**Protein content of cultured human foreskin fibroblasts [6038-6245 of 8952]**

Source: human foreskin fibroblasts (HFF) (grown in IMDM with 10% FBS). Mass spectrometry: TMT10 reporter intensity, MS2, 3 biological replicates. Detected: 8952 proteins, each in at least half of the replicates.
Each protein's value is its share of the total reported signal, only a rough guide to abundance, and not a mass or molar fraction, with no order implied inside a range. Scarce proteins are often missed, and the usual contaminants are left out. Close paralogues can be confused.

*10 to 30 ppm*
ACYP1 (Acylphosphatase-1); ADAM15 (Disintegrin and metalloproteinase domain-containing protein 15); AKAP10 (A-kinase anchor protein 10, mitochondrial); ALKBH1 (Nucleic acid dioxygenase ALKBH1); ANKRD27 (Ankyrin repeat domain-containing protein 27); ANKRD52 (Serine/threonine-protein phosphatase 6 regulatory ankyrin repeat subunit C); APOO (MICOS complex subunit MIC26); ARHGAP32 (Rho GTPase-activating protein 32); ARNT (Aryl hydrocarbon receptor nuclear translocator); ATAT1 (Alpha-tubulin N-acetyltransferase 1); ATG101 (Autophagy-related protein 101).
ATG14 (Beclin 1-associated autophagy-related key regulator); ATPAF2 (ATP synthase mitochondrial F1 complex assembly factor 2); BARD1 (BRCA1-associated RING domain protein 1); BLOC1S3 (Biogenesis of lysosome-related organelles complex 1 subunit 3); BORCS6 (BLOC-1-related complex subunit 6); BRD9 (Bromodomain-containing protein 9); BRIP1 (Fanconi anemia group J protein); C19orf25 (UPF0449 protein C19orf25); C1orf50 (Uncharacterized protein C1orf50); C1orf52 (UPF0690 protein C1orf52); CA3 (Carbonic anhydrase 3).
CADM1 (Cell adhesion molecule 1); CARMIL2 (Capping protein, Arp2/3 and myosin-I linker protein 2); CARS; CCDC180 (Coiled-coil domain-containing protein 180); CCP110 (Centriolar coiled-coil protein of 110 kDa); CCPG1 (Cell cycle progression protein 1); CDC26 (Anaphase-promoting complex subunit CDC26); CDCP1 (CUB domain-containing protein 1); CDK14 (Cyclin-dependent kinase 14); CDKN2AIPNL (CDKN2AIP N-terminal-like protein); CDR2L (Cerebellar degeneration-related protein 2-like).
CELSR1 (Cadherin EGF LAG seven-pass G-type receptor 1); CENPQ (Centromere protein Q); CENPU (Centromere protein U); CEP76 (Centrosomal protein of 76 kDa); CETN3 (Centrin-3); CGAS (Cyclic GMP-AMP synthase); CHRAC1 (Chromatin accessibility complex protein 1); CIAO3 (Cytosolic iron-sulfur assembly component 3); CLYBL (Citramalyl-CoA lyase, mitochondrial); CNOT6L (CCR4-NOT transcription complex subunit 6-like); COBLL1 (Cordon-bleu protein-like 1).
COL16A1 (Collagen alpha-1(XVI) chain); COP1 (E3 ubiquitin-protein ligase COP1); CRBN (Protein cereblon); CREG1 (Protein CREG1); CRYM (Ketimine reductase mu-crystallin); CXXC5 (CXXC-type zinc finger protein 5); CYB5A (Cytochrome b5); CYFIP2 (Cytoplasmic FMR1-interacting protein 2); DCAF5 (DDB1- and CUL4-associated factor 5); DESI1 (Desumoylating isopeptidase 1); DNAH3 (Dynein axonemal heavy chain 3).
DNTTIP1 (Deoxynucleotidyltransferase terminal-interacting protein 1); DUS1L (tRNA-dihydrouridine(16/17) synthase [NAD(P)(+)]-like); ELL (RNA polymerase II elongation factor ELL); ELP6 (Elongator complex protein 6); ENDOG (Endonuclease G, mitochondrial); EVL (Ena/VASP-like protein); F8A1 (40-kDa huntingtin-associated protein); FAAP100 (Fanconi anemia core complex-associated protein 100); FAM171A1 (Protein FAM171A1); FAM177A1 (Protein FAM177A1); FAM8A1 (Protein FAM8A1).
FBXL12 (F-box/LRR-repeat protein 12); FBXL20 (F-box/LRR-repeat protein 20); FBXO2 (F-box only protein 2); GABPB1 (GA-binding protein subunit beta-1); GALT (Galactose-1-phosphate uridylyltransferase); GORAB (RAB6-interacting golgin); GPN1 (GPN-loop GTPase 1); GPS2 (G protein pathway suppressor 2); GRHL2 (Grainyhead-like protein 2 homolog); GRIP1 (Glutamate receptor-interacting protein 1); GYG2 (Glycogenin-2).
HACE1 (E3 ubiquitin-protein ligase HACE1); HAUS7 (HAUS augmin-like complex subunit 7); HDDC2 (5'-deoxynucleotidase HDDC2); ID1 (DNA-binding protein inhibitor ID-1); IFT25 (Intraflagellar transport protein 25 homolog); IFT56 (Intraflagellar transport protein 56); IFT57 (Intraflagellar transport protein 57 homolog); INSYN2B (Protein INSYN2B); IQCB1 (IQ calmodulin-binding motif-containing protein 1); JADE3 (Protein Jade-3); JMJD6 (Bifunctional arginine demethylase and lysyl-hydroxylase JMJD6).
KATNA1 (Katanin p60 ATPase-containing subunit A1); KBTBD2 (Kelch repeat and BTB domain-containing protein 2); KHDC4 (KH homology domain-containing protein 4); KIAA0319L (Dyslexia-associated protein KIAA0319-like protein); LGALSL (Galectin-related protein); LHX2 (LIM/homeobox protein Lhx2); LIG4 (DNA ligase 4); LIX1L (LIX1-like protein); LLPH (Protein LLP homolog); LRG1 (Leucine-rich alpha-2-glycoprotein); LRP10 (Low-density lipoprotein receptor-related protein 10).
LYSMD3 (LysM and putative peptidoglycan-binding domain-containing protein 3); MAD2L1BP (MAD2L1-binding protein); MAGI2 (Membrane-associated guanylate kinase, WW and PDZ domain-containing protein 2); MAN2B2 (Epididymis-specific alpha-mannosidase); MBLAC2 (Acyl-coenzyme A thioesterase MBLAC2); MED22 (Mediator of RNA polymerase II transcription subunit 22); MED4 (Mediator of RNA polymerase II transcription subunit 4); MFHAS1 (Malignant fibrous histiocytoma-amplified sequence 1); MIS12 (Protein MIS12 homolog); MPP7 (MAGUK p55 subfamily member 7); MRFAP1 (MORF4 family-associated protein 1).
MTMR14 (Phosphatidylinositol-3,5-bisphosphate 3-phosphatase MTMR14); MTMR3 (Phosphatidylinositol-3,5-bisphosphate 3-phosphatase MTMR3); MTO1 (5-taurinomethyluridine-[tRNA] synthase subunit MTO1, mitochondrial); MUTYH (Adenine DNA glycosylase); MYO19 (Unconventional myosin-XIX); MYO9A (Unconventional myosin-IXa); MYSM1 (Deubiquitinase MYSM1); NBEAL2 (Neurobeachin-like protein 2); NCKIPSD (NCK-interacting protein with SH3 domain); NEK3 (Serine/threonine-protein kinase Nek3); NFATC1 (Nuclear factor of activated T-cells, cytoplasmic 1).
NIN (Ninein); NKAP (NF-kappa-B-activating protein); NRDE2 (Nuclear exosome regulator NRDE2); NSMCE1 (Non-structural maintenance of chromosomes element 1 homolog); PARS2 (Probable proline--tRNA ligase, mitochondrial); PBX2 (Pre-B-cell leukemia transcription factor 2); PDCL (Phosducin-like protein); PDF (Peptide deformylase, mitochondrial); PEX13 (Peroxisomal membrane protein PEX13); PHLPP1 (PH domain leucine-rich repeat-containing protein phosphatase 1); PIPOX (Peroxisomal sarcosine oxidase).
PLXNA3 (Plexin-A3); PNPO (Pyridoxine-5'-phosphate oxidase); POLG (DNA polymerase subunit gamma-1); POLR2D (DNA-directed RNA polymerase II subunit RPB4); POLR3D (DNA-directed RNA polymerase III subunit RPC4); POMK (Protein O-mannose kinase); PPP1R11 (E3 ubiquitin-protein ligase PPP1R11); PREX1 (Phosphatidylinositol 3,4,5-trisphosphate-dependent Rac exchanger 1 protein); PSEN1 (Presenilin-1); PSMB8 (Proteasome subunit beta type-8); PTCD2 (Pentatricopeptide repeat-containing protein 2, mitochondrial).
PTX3 (Pentraxin-related protein PTX3); RAB3IL1 (Guanine nucleotide exchange factor for Rab-3A); RAP2A (Ras-related protein Rap-2a); RASA4/RASA4B (Ras GTPase-activating protein 4); RAX (Retinal homeobox protein Rx); RBMX2 (RNA-binding motif protein, X-linked 2); RBMXL1 (RNA binding motif protein, X-linked-like-1); RERE (Arginine-glutamic acid dipeptide repeats protein); RFXAP (Regulatory factor X-associated protein); RHBDF1 (Inactive rhomboid protein 1); RMND5B (E3 ubiquitin-protein transferase RMND5B).
RNF11 (RING finger protein 11); RNF169 (E3 ubiquitin-protein ligase RNF169); RNF220 (E3 ubiquitin-protein ligase RNF220); RNF5 (E3 ubiquitin-protein ligase RNF5); RSRC1 (Serine/Arginine-related protein 53); SCD5 (Stearoyl-CoA desaturase 5); SCO2 (Protein SCO2 homolog, mitochondrial); SCRN2 (Secernin-2); SECISBP2 (Selenocysteine insertion sequence-binding protein 2); SERPING1 (Plasma protease C1 inhibitor); SF3B5 (Splicing factor 3B subunit 5).
SLC12A7 (Solute carrier family 12 member 7); SLC27A2 (Long-chain fatty acid transport protein 2); SLC27A3 (Long-chain fatty acid transport protein 3); SLC67A1 (Solute carrier family 67 member A1); SLC7A8 (Large neutral amino acids transporter small subunit 2); SNX19 (Sorting nexin-19); SSH2 (Protein phosphatase Slingshot homolog 2); STX17 (Syntaxin-17); SUMF1 (Formylglycine-generating enzyme); SV2A (Synaptic vesicle glycoprotein 2A); SYN1 (Synapsin-1).
SYVN1 (E3 ubiquitin-protein ligase synoviolin); TADA1 (Transcriptional adapter 1); TARS3 (Threonine--tRNA ligase 2, cytoplasmic); TBP/TBPL2 (TATA-box-binding protein); TBPL1 (TATA box-binding protein-like 1); TCEAL8 (Transcription elongation factor A protein-like 8); TMED1 (Transmembrane emp24 domain-containing protein 1); TMEM165 (Putative divalent cation/proton antiporter TMEM165); TRERF1 (Transcriptional-regulating factor 1); TRIM37 (E3 ubiquitin-protein ligase TRIM37); TRIT1 (tRNA dimethylallyltransferase).
TRPM4 (Transient receptor potential cation channel subfamily M member 4); TSEN15 (tRNA-splicing endonuclease subunit Sen15); TTLL4 (Tubulin monoglutamylase TTLL4); TWNK (Twinkle mtDNA helicase); TYW1/TYW1B (S-adenosyl-L-methionine-dependent tRNA 4-demethylwyosine synthase TYW1); UBAC1 (Ubiquitin-associated domain-containing protein 1); UBN1 (Ubinuclein-1); UNC119 (Protein unc-119 homolog A); UNG (Uracil-DNA glycosylase); UPRT (Uracil phosphoribosyltransferase homolog); UQCC2 (Ubiquinol-cytochrome c reductase complex assembly factor 2).
USP6NL (USP6 N-terminal-like protein); VEGFC (Vascular endothelial growth factor C); VMA22 (Vacuolar ATPase assembly protein VMA22); WDR13 (WD repeat-containing protein 13); ZDHHC3 (Palmitoyltransferase ZDHHC3); ZFAND1 (AN1-type zinc finger protein 1); ZMYND19 (Zinc finger MYND domain-containing protein 19); ZNF618 (Zinc finger protein 618); ZNF90 (Zinc finger protein 90); ZSCAN10 (Zinc finger and SCAN domain-containing protein 10).